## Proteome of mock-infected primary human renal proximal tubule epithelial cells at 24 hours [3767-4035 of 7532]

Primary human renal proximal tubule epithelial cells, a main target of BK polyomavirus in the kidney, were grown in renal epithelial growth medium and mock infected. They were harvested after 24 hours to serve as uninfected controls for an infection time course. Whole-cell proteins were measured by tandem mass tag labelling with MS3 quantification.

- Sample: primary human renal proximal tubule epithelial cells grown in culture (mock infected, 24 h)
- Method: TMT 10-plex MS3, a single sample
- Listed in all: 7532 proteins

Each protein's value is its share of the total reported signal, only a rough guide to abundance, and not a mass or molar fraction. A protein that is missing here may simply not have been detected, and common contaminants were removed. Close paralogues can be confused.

Tyrosine-protein kinase Fer (FER): 65 ppm; RCC1-like G exchanging factor-like protein (RCC1L): 65 ppm; Phosphatidylinositol 3,4,5-trisphosphate 5-phosphatase 1 (INPP5D): 65 ppm; Clathrin light chain B (CLTB): 65 ppm; NADH dehydrogenase [ubiquinone] 1 beta subcomplex subunit 5, mitochondrial (NDUFB5): 65 ppm; G-protein-signaling modulator 2 (GPSM2): 65 ppm; Dimethyladenosine transferase 2, mitochondrial (TFB2M): 65 ppm; Nucleolar protein 9 (NOP9): 65 ppm; Nuclear pore complex protein Nup85 (NUP85): 65 ppm; Origin recognition complex subunit 5 (ORC5): 65 ppm; Bromodomain-containing protein 8 (BRD8): 65 ppm; Cytochrome c oxidase subunit 6B1 (COX6B1): 65 ppm; CCR4-NOT transcription complex subunit 9 (CNOT9): 65 ppm; Protein NEDD1 (NEDD1): 65 ppm; Rab9 effector protein with kelch motifs (RABEPK): 65 ppm; BTB/POZ domain-containing protein KCTD3 (KCTD3): 65 ppm; Nucleus accumbens-associated protein 1 (NACC1): 65 ppm; E3 ubiquitin-protein ligase TRIM4 (TRIM4): 65 ppm; H(+)/Cl(-) exchange transporter 7 (CLCN7): 65 ppm; Lysophospholipid acyltransferase LPCAT4 (LPCAT4): 65 ppm; Importin subunit alpha-3 (KPNA4): 65 ppm; Osteoclast-stimulating factor 1 (OSTF1): 65 ppm; Tyrosine-protein phosphatase non-receptor type 6 (PTPN6): 65 ppm; Isoaspartyl peptidase/L-asparaginase (ASRGL1): 65 ppm; Ras association domain-containing protein 6 (RASSF6): 65 ppm.
Mitochondrial glutamate carrier 1 (SLC25A22): 65 ppm; Pleckstrin homology domain-containing family O member 2 (PLEKHO2): 65 ppm; Intracellular hyaluronan-binding protein 4 (HABP4): 64 ppm; Pantothenate kinase 2, mitochondrial (PANK2): 64 ppm; MICOS complex subunit MIC13 (MICOS13): 64 ppm; Squalene synthase (FDFT1): 64 ppm; Nischarin (NISCH): 64 ppm; Large ribosomal subunit protein P1 (RPLP1): 64 ppm; Fidgetin-like protein 1 (FIGNL1): 64 ppm; Suppressor of fused homolog (SUFU): 64 ppm; FAST kinase domain-containing protein 1, mitochondrial (FASTKD1): 64 ppm; Translation initiation factor eIF-2B subunit delta (EIF2B4): 64 ppm; Platelet-derived growth factor C (PDGFC): 64 ppm; Lysosomal alpha-glucosidase (GAA): 64 ppm; Large ribosomal subunit protein mL41 (MRPL41): 64 ppm; Spindle and kinetochore-associated protein 3 (SKA3): 64 ppm; U1 small nuclear ribonucleoprotein A (SNRPA): 64 ppm; Autophagy-related protein 2 homolog B (ATG2B): 64 ppm; Outer dense fiber protein 2 (ODF2): 64 ppm; Protein zwilch homolog (ZWILCH): 64 ppm; Synaptotagmin-like protein 4 (SYTL4): 64 ppm; Phosphorylase b kinase gamma catalytic chain, liver/testis isoform (PHKG2): 64 ppm; Small ribosomal subunit protein uS10m (MRPS10): 64 ppm; ADP-ribosylhydrolase ARH3 (ADPRS): 64 ppm; ADP-ribosylation factor 6 (ARF6): 64 ppm.
Protein capicua homolog (CIC): 64 ppm; Kelch repeat and BTB domain-containing protein 11 (KBTBD11): 64 ppm; Selenoprotein S (SELENOS): 64 ppm; mRNA decay activator protein ZFP36L1 (ZFP36L1): 64 ppm; Guanine nucleotide-binding protein G(I)/G(S)/G(T) subunit beta-1 (GNB1): 64 ppm; Melanophilin (MLPH): 64 ppm; Hypoxia-inducible factor 1-alpha inhibitor (HIF1AN): 64 ppm; Large ribosomal subunit protein mL50 (MRPL50): 64 ppm; Cancer-related nucleoside-triphosphatase (NTPCR): 64 ppm; Galactose mutarotase (GALM): 64 ppm; Beclin-1 (BECN1): 64 ppm; Protein FAM234A (FAM234A): 64 ppm; DBH-like monooxygenase protein 1 (MOXD1): 64 ppm; Sialin (SLC17A5): 64 ppm; RANBP2-like and GRIP domain-containing protein 5/6 (RGPD5): 64 ppm; DNA-directed RNA polymerase II subunit RPB7 (POLR2G): 64 ppm; Charged multivesicular body protein 4a (CHMP4A): 64 ppm; DNA polymerase iota (POLI): 64 ppm; Lysocardiolipin acyltransferase 1 (LCLAT1): 64 ppm; 2-iminobutanoate/2-iminopropanoate deaminase (RIDA): 63 ppm; PRA1 family protein 3 (ARL6IP5): 63 ppm; EGF domain-specific O-linked N-acetylglucosamine transferase (EOGT): 63 ppm; Epsin-2 (EPN2): 63 ppm; Septin-4 (SEPTIN4): 63 ppm; Sentrin-specific protease 3 (SENP3): 63 ppm.
Nucleoporin p58/p45 (NUP58): 63 ppm; Mitochondrial ubiquitin ligase activator of NFKB 1 (MUL1): 63 ppm; Mitochondrial carnitine/acylcarnitine carrier protein (SLC25A20): 63 ppm; Trafficking protein particle complex subunit 3 (TRAPPC3): 63 ppm; NmrA-like family domain-containing protein 1 (NMRAL1): 63 ppm; SLAIN motif-containing protein 2 (SLAIN2): 63 ppm; Translation machinery-associated protein 16 (TMA16): 63 ppm; Protein DDI1 homolog 2 (DDI2): 63 ppm; tRNA-dihydrouridine(20) synthase [NAD(P)+]-like (DUS2): 63 ppm; Large ribosomal subunit protein mL40 (MRPL40): 63 ppm; Proton-coupled zinc antiporter SLC30A1 (SLC30A1): 63 ppm; Dehydrodolichyl diphosphate synthase complex subunit DHDDS (DHDDS): 63 ppm; Alanine aminotransferase 2 (GPT2): 63 ppm; Kinesin-like protein KIFC3 (KIFC3): 63 ppm; PAX3- and PAX7-binding protein 1 (PAXBP1): 63 ppm; Protein MTSS 1 (MTSS1): 63 ppm; Cytosolic carboxypeptidase 1 (AGTPBP1): 63 ppm; G protein-regulated inducer of neurite outgrowth 3 (GPRIN3): 63 ppm; Ataxin-3 (ATXN3): 63 ppm; DNA polymerase alpha subunit B (POLA2): 63 ppm; Peptidyl-tRNA hydrolase (PTRH1): 63 ppm; Transcription initiation factor TFIID subunit 7 (TAF7): 63 ppm; Ribosomal RNA-processing protein 8 (RRP8): 63 ppm; Deoxyribonuclease TATDN3 (TATDN3): 63 ppm; Ribosomal protein S6 kinase alpha-5 (RPS6KA5): 63 ppm.
Integrin alpha-5 (ITGA5): 63 ppm; Kinesin-like protein KIF13A (KIF13A): 63 ppm; Large ribosomal subunit protein mL38 (MRPL38): 63 ppm; Dual specificity protein kinase TTK (TTK): 63 ppm; Tumor protein D53 (TPD52L1): 62 ppm; Alpha-N-acetylgalactosaminidase (NAGA): 62 ppm; Apoptotic protease-activating factor 1 (APAF1): 62 ppm; SHC-transforming protein 1 (SHC1): 62 ppm; NF-kappa-B inhibitor-interacting Ras-like protein 2 (NKIRAS2): 62 ppm; Stromal membrane-associated protein 2 (SMAP2): 62 ppm; MARCKS-related protein (MARCKSL1): 62 ppm; Beta-1,3-glucosyltransferase (B3GLCT): 62 ppm; Protein LRATD2 (LRATD2): 62 ppm; Acetyl-CoA carboxylase 2 (ACACB): 62 ppm; DNA methyltransferase 1-associated protein 1 (DMAP1): 62 ppm; Arginine and glutamate-rich protein 1 (ARGLU1): 62 ppm; E3 SUMO-protein ligase PIAS4 (PIAS4): 62 ppm; Splicing factor, arginine/serine-rich 19 (SCAF1): 62 ppm; Guanylate-binding protein 2 (GBP2): 62 ppm; Glypican-1 (GPC1): 62 ppm; Proton-coupled zinc antiporter SLC30A5 (SLC30A5): 62 ppm; tRNA-dihydrouridine(47) synthase [NAD(P)(+)]-like (DUS3L): 62 ppm; Cell cycle control protein 50A (TMEM30A): 62 ppm; Lon protease homolog 2, peroxisomal (LONP2): 62 ppm; Ral GTPase-activating protein subunit beta (RALGAPB): 62 ppm.
Chaperone Ric-8A (RIC8A): 62 ppm; Tumor necrosis factor receptor superfamily member 11B (TNFRSF11B): 62 ppm; Protein-tyrosine sulfotransferase 1 (TPST1): 62 ppm; Hyaluronan mediated motility receptor (HMMR): 62 ppm; Translocator protein (TSPO): 62 ppm; tRNA N(3)-cytidine methyltransferase METTL2B (METTL2B): 62 ppm; Vacuolar fusion protein CCZ1 homolog B (CCZ1B): 62 ppm; DNA-directed RNA polymerase III subunit RPC3 (POLR3C): 62 ppm; Mitogen-activated protein kinase kinase kinase 5 (MAP3K5): 62 ppm; Schlafen family member 13 (SLFN13): 62 ppm; LEM domain-containing protein 2 (LEMD2): 62 ppm; MHC class II regulatory factor RFX1 (RFX1): 62 ppm; CCR4-NOT transcription complex subunit 10 (CNOT10): 62 ppm; RNA-binding protein 3 (RBM3): 62 ppm; NAD-dependent protein deacylase sirtuin-5, mitochondrial (SIRT5): 62 ppm; Ribonucleoside-diphosphate reductase subunit M2 (RRM2): 62 ppm; Protein transport protein Sec24A (SEC24A): 62 ppm; Molybdenum cofactor sulfurase (MOCOS): 62 ppm; Peptidyl-prolyl cis-trans isomerase G (PPIG): 62 ppm; CDKN2AIP N-terminal-like protein (CDKN2AIPNL): 62 ppm; Glycerol-3-phosphate dehydrogenase [NAD(+)], cytoplasmic (GPD1): 62 ppm; F-box only protein 6 (FBXO6): 62 ppm; Tripeptidyl-peptidase 1 (TPP1): 62 ppm; Zinc fingers and homeoboxes protein 3 (ZHX3): 62 ppm; Mothers against decapentaplegic homolog 4 (SMAD4): 62 ppm.
RNA-binding protein 42 (RBM42): 62 ppm; Lysine-specific demethylase RSBN1L (RSBN1L): 62 ppm; NK-tumor recognition protein (NKTR): 62 ppm; Proteasome assembly chaperone 2 (PSMG2): 62 ppm; WW domain-containing transcription regulator protein 1 (WWTR1): 62 ppm; HAUS augmin-like complex subunit 3 (HAUS3): 62 ppm; Kinase D-interacting substrate of 220 kDa (KIDINS220): 62 ppm; Ras GTPase-activating protein 2 (RASA2): 61 ppm; Integrator complex subunit 7 (INTS7): 61 ppm; Nuclear cap-binding protein subunit 3 (NCBP3): 61 ppm; Zinc finger protein 644 (ZNF644): 61 ppm; Pseudouridylate synthase RPUSD4, mitochondrial (RPUSD4): 61 ppm; Exonuclease 3'-5' domain-containing protein 2 (EXD2): 61 ppm; Protocadherin Fat 2 (FAT2): 61 ppm; 5'-AMP-activated protein kinase subunit beta-2 (PRKAB2): 61 ppm; Serine/threonine-protein kinase VRK1 (VRK1): 61 ppm; Corrinoid adenosyltransferase MMAB (MMAB): 61 ppm; Retinal dehydrogenase 2 (ALDH1A2): 61 ppm; Rho-related GTP-binding protein RhoG (RHOG): 61 ppm; Protein FAM136A (FAM136A): 61 ppm; Death domain-associated protein 6 (DAXX): 61 ppm; CDGSH iron-sulfur domain-containing protein 1 (CISD1): 61 ppm; Transmembrane 9 superfamily member 1 (TM9SF1): 61 ppm; WASH complex subunit 2C (WASHC2C): 61 ppm; Peroxisomal biogenesis factor 3 (PEX3): 61 ppm.
Non-structural maintenance of chromosomes element 3 homolog (NSMCE3): 61 ppm; FHF complex subunit HOOK interacting protein 2A (FHIP2A): 61 ppm; Low molecular weight phosphotyrosine protein phosphatase (ACP1): 61 ppm; UPF0690 protein C1orf52 (C1orf52): 61 ppm; Tumor protein 63 (TP63): 61 ppm; Mitochondrial antiviral-signaling protein (MAVS): 61 ppm; Cytochrome b5 type B (CYB5B): 61 ppm; Protein HEXIM1 (HEXIM1): 61 ppm; Transcription elongation factor SPT4 (SUPT4H1): 61 ppm; Interferon-inducible double-stranded RNA-dependent protein kinase activator A (PRKRA): 61 ppm; Cadherin-3 (CDH3): 61 ppm; Abasic site processing protein HMCES (HMCES): 61 ppm; Protein AAR2 homolog (AAR2): 61 ppm; TIR domain-containing adapter molecule 2 (TICAM2): 61 ppm; Integrin alpha-1 (ITGA1): 61 ppm; Serine/threonine-protein kinase Nek1 (NEK1): 61 ppm; TBC1 domain family member 13 (TBC1D13): 61 ppm; Phosphorylase b kinase regulatory subunit alpha, skeletal muscle isoform (PHKA1): 61 ppm; Centrosomal protein of 41 kDa (CEP41): 61 ppm; Nuclear envelope pore membrane protein POM 121 (POM121): 61 ppm; Paired amphipathic helix protein Sin3b (SIN3B): 61 ppm; Beta-galactosidase-1-like protein (GLB1L): 60 ppm; Zinc finger and BTB domain-containing protein 20 (ZBTB20): 60 ppm; Vesicle-associated membrane protein 3 (VAMP3): 60 ppm; Calcium uniporter protein, mitochondrial (MCU): 60 ppm.
Membrane cofactor protein (CD46): 60 ppm; Sentrin-specific protease 6 (SENP6): 60 ppm; Protein ecdysoneless homolog (ECD): 60 ppm; WD repeat and FYVE domain-containing protein 1 (WDFY1): 60 ppm; Polypeptide N-acetylgalactosaminyltransferase 1 (GALNT1): 60 ppm; TBC domain-containing protein kinase-like protein (TBCK): 60 ppm; NudC domain-containing protein 2 (NUDCD2): 60 ppm; Protein KIBRA (WWC1): 60 ppm; DNA polymerase delta subunit 3 (POLD3): 60 ppm; Histone-lysine N-methyltransferase SMYD3 (SMYD3): 60 ppm; ADP-ribose glycohydrolase MACROD1 (MACROD1): 60 ppm; Polymerase delta-interacting protein 2 (POLDIP2): 60 ppm; Cysteine-rich protein 1 (CRIP1): 60 ppm; Translin (TSN): 60 ppm; MMS19 nucleotide excision repair protein homolog (MMS19): 60 ppm; Tudor domain-containing protein 3 (TDRD3): 60 ppm; Methionine synthase reductase (MTRR): 60 ppm; Tumor protein D52 (TPD52): 60 ppm; BRCA1-associated protein (BRAP): 60 ppm; Carbamoyl-phosphate synthase [ammonia], mitochondrial (CPS1): 60 ppm; Transmembrane protein 230 (TMEM230): 60 ppm; N(4)-(beta-N-acetylglucosaminyl)-L-asparaginase (AGA): 60 ppm; Exopolyphosphatase PRUNE1 (PRUNE1): 60 ppm; Tyrosine-protein kinase ABL2 (ABL2): 60 ppm; Endonuclease G, mitochondrial (ENDOG): 60 ppm.
Protein Hook homolog 2 (HOOK2): 60 ppm; Sorbin and SH3 domain-containing protein 2 (SORBS2): 60 ppm; Retinoic acid-induced protein 3 (GPRC5A): 60 ppm; Tumor necrosis factor alpha-induced protein 8 (TNFAIP8): 60 ppm; Cyclin-dependent kinase 7 (CDK7): 60 ppm; Something about silencing protein 10 (UTP3): 60 ppm; Haloacid dehalogenase-like hydrolase domain-containing 5 (HDHD5): 60 ppm; CGG triplet repeat-binding protein 1 (CGGBP1): 60 ppm; Pyruvate kinase PKLR (PKLR): 60 ppm; Receptor expression-enhancing protein 3 (REEP3): 60 ppm; YEATS domain-containing protein 2 (YEATS2): 60 ppm; Torsin-1A (TOR1A): 60 ppm; Kynureninase (KYNU): 60 ppm; 12S rRNA N(4)-cytidine methyltransferase METTL15 (METTL15): 60 ppm; Exocyst complex component 6B (EXOC6B): 60 ppm; Specifically androgen-regulated gene protein (SARG): 59 ppm; Glutathione S-transferase LANCL1 (LANCL1): 59 ppm; Ras-related protein Rab-43 (RAB43): 59 ppm; Sorting nexin-33 (SNX33): 59 ppm; Signal peptidase complex subunit 1 (SPCS1): 59 ppm; Sorting nexin-30 (SNX30): 59 ppm; Bis(monoacylglycero)phosphate synthase CLN5 (CLN5): 59 ppm; Protein arginine methyltransferase NDUFAF7, mitochondrial (NDUFAF7): 59 ppm; Oxidized purine nucleoside triphosphate hydrolase (NUDT1): 59 ppm; Interferon regulatory factor 2-binding protein 2 (IRF2BP2): 59 ppm.
C-myc promoter-binding protein (DENND4A): 59 ppm; E3 ubiquitin-protein ligase ARIH2 (ARIH2): 59 ppm; Protein adenylyltransferase SelO, mitochondrial (SELENOO): 59 ppm; [Pyruvate dehydrogenase [acetyl-transferring]]-phosphatase 1, mitochondrial (PDP1): 59 ppm; CUGBP Elav-like family member 1 (CELF1): 59 ppm; CWF19-like protein 2 (CWF19L2): 59 ppm; Arfaptin-2 (ARFIP2): 59 ppm; STE20-related kinase adapter protein alpha (STRADA): 59 ppm; Serine/threonine-protein kinase A-Raf (ARAF): 59 ppm; Very-long-chain (3R)-3-hydroxyacyl-CoA dehydratase 3 (HACD3): 59 ppm; Protein lin-7 homolog C (LIN7C): 59 ppm; RalBP1-associated Eps domain-containing protein 2 (REPS2): 59 ppm; Acetyl-coenzyme A synthetase, cytoplasmic (ACSS2): 59 ppm; WD repeat-containing protein 35 (WDR35): 59 ppm; DNA fragmentation factor subunit alpha (DFFA): 59 ppm; Dual specificity mitogen-activated protein kinase kinase 4 (MAP2K4): 59 ppm; Branched-chain-amino-acid aminotransferase, mitochondrial (BCAT2): 59 ppm; Gem-associated protein 6 (GEMIN6): 59 ppm; Methyl-CpG-binding protein 2 (MECP2): 59 ppm.